Title: RFC1 (Replication factor C subunit 1), Oryza sativa

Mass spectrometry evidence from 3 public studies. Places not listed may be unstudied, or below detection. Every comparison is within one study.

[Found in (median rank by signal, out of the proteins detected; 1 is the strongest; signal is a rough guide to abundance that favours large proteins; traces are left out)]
* shoot; no. 2900 of 4300 (1 study)
* shoot (Oryza sativa with Rhizoctonia solani); no. 3000 of 4300 (1 study)
* leaf; no. 3100 of 4500 (2 studies, 2000 to 4300)